== Urinary organic acids and sugar alcohols in obese versus normal-weight boys (Homo sapiens) ==

This comparison covers urine from obese boys and normal-weight boys, analysed by GC–TOF mass spectrometry after chemical derivatization. It comes from a pediatric study of how obesity relates to metabolites and gut bacteria. The compounds reported include sugar acids such as glyceric, threonic and ribonic acid.

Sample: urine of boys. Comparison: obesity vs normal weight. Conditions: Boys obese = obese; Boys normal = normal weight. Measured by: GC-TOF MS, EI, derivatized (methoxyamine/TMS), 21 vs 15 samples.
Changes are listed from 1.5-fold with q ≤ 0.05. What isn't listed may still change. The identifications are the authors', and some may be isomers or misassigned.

Of 7 compounds tested, 1 was higher and 3 lower in “Boys obese” than in “Boys normal”.

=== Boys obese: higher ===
molecule,factor,replicates_agreeing
"2,3-Dihydroxybutyric acid",1.9x,21/21

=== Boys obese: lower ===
metabolite,factor,replicates_agreeing
Glyceric acid,1.7x,20/21
Threonic acid,1.5x,17/21
Ribonic acid,1.5x,20/21

2,3-Dihydroxybutyric acid, which arises from threonine catabolism, rises in obese boys, while the sugar acids glyceric, threonic and ribonic acid fall. The panel is very small, and urine concentration differs between children.